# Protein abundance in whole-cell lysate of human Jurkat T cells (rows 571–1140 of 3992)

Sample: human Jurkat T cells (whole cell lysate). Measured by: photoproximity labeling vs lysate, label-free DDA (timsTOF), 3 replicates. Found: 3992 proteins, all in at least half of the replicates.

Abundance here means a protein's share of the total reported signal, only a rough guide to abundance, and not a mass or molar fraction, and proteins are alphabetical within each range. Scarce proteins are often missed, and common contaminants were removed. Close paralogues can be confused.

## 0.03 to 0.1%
ACIN1
ACP1
ACTBL2
ACTR1A
ADH5
ADSS2
AIMP1
AIMP2
AIP
AKR1A1
ANXA11
ANXA5
ATP5F1D
ATP5PO
ATXN10
BAG2
BCAT1
BID
BZW1
CALM1
CAPZA2
CCS
CDC5L
CELF2
CNDP2
COPB1
COPS3
CORO1C
CSK
CYB5B
DAZAP1
DCTN2
DDOST
DEK
DNAJC9
EIF2S2
EIF3B
EIF3D
EIF4G1
EIF4G2
EIF5
EIF5B
ETFA
EXOC1
FAM98B
FIP1L1
FKBP3
G3BP2
GATD3
GLUD2
GRPEL1
GSPT2
HNRNPUL2
HP1BP3
HSD17B4
HSPA1A
IMMT
IPO4
KPNA3
LAP3
LEF1
LETM1
LMAN1
LTA4H
LYAR
MANF
MAP4
MAPRE2
MDN1
MTHFD2
MYO1G
NANS
NAPA
NDUFAB1
NIT2
NMT1
NOP58
NPM3
NSFL1C
NSUN2
NUDT21
NUTF2
OXCT1
PABPC1
PDCD6IP
PFDN6
PFKP
PLPBP
PLRG1
PPID
PPP2R1B
PRKCA
PRKDC
PSAT1
PSMB5
PSMB7
PSMC5
PSMC6
PSMD12
PSMD2
PSMD3
PSPC1
PTPN6
PTPRC
RAB5C
RANGAP1
RAP1B
RARS1
RBM39
RFC4
RHOA
RPL38
RPRD1B
RPS20
RSL1D1
RTN4
RUVBL1
RUVBL2
SAMM50
SARNP
SASH3
SCAMP1
SEPTIN1
SEPTIN2
SH3BGRL
SMC2
SMC3
SNRPA
SNRPC
TARS1
TBCB
TCOF1
TPD52L2
TPR
TSR3
TUBG1
TUBG2
TXNRD1
UBAP2L
UBTF
WARS1
XPO1
YBX3
ZAP70

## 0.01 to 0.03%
ABCD3
ABCF1
ACAA1
ACADM
ACADVL
ACO1
ACO2
ACTL6B
ACTN1
ADAR
AGL
AGPS
AIFM1
AK2
AKR1B1
ANXA2
AP1M1
ARCN1
ARHGAP1
ARHGEF1
ARHGEF2
ARHGEF6
ARID1A
ARMC1
ARPC2
ARPC5
ATL3
ATP1A1
ATP5F1C
ATP5MG
ATP5PD
ATP5PF
ATP6V1A
ATP6V1B2
ATP6V1C1
ATXN2L
BAZ1B
BCAS2
BCLAF1
BICD1
BLMH
BLVRA
BOP1
CAT
CBFB
CD247
CD3D
CDC123
CDK1
CDV3
CHCHD3
CHD4
CHERP
CHMP4B
CHMP5
CIAPIN1
CKAP5
CKS1B
CLINT1
CLPB
CLPP
CLPX
CNBP
CNN2
CNP
CNPY2
COMT
COPB2
COPG1
COPS2
COPS8
COX4I1
CPSF1
CPSF2
CPSF7
CPT1A
CRKL
CRMP1
CSDE1
CSRP1
CSTF2
CTBP1
CYB5R3
CZIB
DAP3
DARS1
DBI
DBNL
DCK
DDT
DDX19A
DDX19B
DDX24
DDX3X
DDX46
DDX47
DDX50
DDX6
DHX16
DHX30
DIAPH1
DIS3
DLD
DNAJB11
DNAJC8
DNM2
DNMT1
DRG1
DSTN
DYNC1I2
DYNLRB1
EBNA1BP2
ECI2
EDC3
EDC4
EDF1
EFHD2
EHD1
EIF1
EIF2A
EIF3E
EIF3K
EIF4B
EIF4E
ELAC2
ELMO1
ELOB
EMD
EMG1
ENO2
ENOPH1
EPB41L2
ERAP1
ERO1A
ERP44
ESYT1
ESYT2
ETFB
ETS1
EVI5L
EVL
FAH
FAM120A
FDFT1
FERMT3
FKBP2
FKBP8
FLII
FLNB
FLNC
FNBP1
FTSJ3
FUBP3
FYB1
GALNT2
GCLC
GDI1
GET3
GFPT1
GLS
GMFG
GNAI2
GNB2
GNL1
GNL3
GORASP2
GOT1
GRAP2
GRB2
GRHPR
GTF2F2
GTPBP4
H1-10
H1-2
H3C1
H3C15
HADHB
HARS1
HAT1
HCFC1
HDGFL2
HDLBP
HINT2
HMCES
HMGB3
HNRNPC
HPF1
HSPA14
HUWE1
IARS2
IDH3A
IDI1
IGF2BP3
IGSF8
IKZF1
IMPA1
IPO9
JPT2
KCNAB2
KDM1A
KIF11
KIF5B
KIF5C
KPNA4
KTN1
LANCL1
LASP1
LBR
LIG1
LMAN2
LMNB2
LONP1
LRRC47
LRRFIP1
LSM3
LSM8
LUC7L
LUC7L3
LYPLA1
MAGOHB
MAP1A
MAP2K1
MAT2B
MBD3
MCTS1
MDC1
METAP1
MKI67
MLLT11
MPST
MRPL12
MRPS18B
MRPS22
MRPS27
MRPS31
MT-CO2
MTA1
MTA2
MTDH
MTX2
MYBBP1A
NAA10
NAA15
NCAPD2
NCAPG
NCAPH
NDUFA5
NIFK
NIPSNAP1
NOP14
NSDHL
NTPCR
NUBP2
NUCB2
NUP210
NUP43
NUP50
NUP98
OSBPL8
OTUD6B
OXSR1
P0DOX7 (Immunoglobulin kappa light chain)
PABPC3
PABPC4
PDE12
PDHB
PDS5A
PDS5B
PFDN1
PFDN4
PGAM5
PGLS
PGM1
PGRMC1
PIN4
PLIN3
POLE3
POLR2C
POMP
PPA2
PPIE
PPIF
PPM1G
PPP1R7
PPP2R2A
PPP6R1
PQBP1
PRDX4
PREP
PRKAR1A
PRPF31
PRPF4
PRPF40A
PRPF6
PRPSAP2
PSAP
PSMB2
PSMB3
PSMD1
PSMD13
PSMD7
PSMD8
PTPN11
QARS1
RAB14
RAB21
RAE1
RALY
RANBP2
RBM12
RBM28
RCC1
RCN2
RNASEH2A
RNASEH2B
RNASEH2C
RNF213
RNPS1
RO60
RPL23
RPL27
RPL32
RPL36
RPL7L1
RPS10P5
RPS15A
RRM2
RRP1B
RTF1
RUNX1
SAFB
SAP18
SAR1A
SARS1
SART1
SATB1
SCAMP3
SDHB
SEC13
SEC22B
SEC23B
SEC24C
SF1
SF3A2
SF3B4
SFXN1
SKIC8
SLC25A5
SLIRP
SMARCA5
SMARCE1
SMC4
SMS
SMU1
SNRNP40
SNRNP70
SNRPB2
SNW1
SORD
SRI
SRP54
SRP68
SRRT
SRSF11
SRSF6
SSU72
STK26
STK39
STRBP
SUCLG1
SYMPK
TAF15
TBCE
TBL1XR1
TCEA1
TCERG1
TCF12
THEMIS
THOC1
THOC2
THOC3
THYN1
TIMM13
TIMM44
TMOD3
TMX1
TNPO3
TOMM34
TOMM40
TOR1AIP1
TPM3
TPP2
TRAP1
TSN
TSR1
TTC1
TTI1
TUBB6
TXNL1
U2SURP
UBA2
UBE2D3
UBE2K
UCHL3
UGGT1
UHRF1
UMPS
UPF1
UQCRC2
USO1
USP11
VPS35
VPS4B
WDR12
WDR36
WDR77
XPNPEP1
XPO5
XPO7
YME1L1
YRDC
ZC3H15
ZC3HAV1
ZNF207
ZPR1
ZRANB2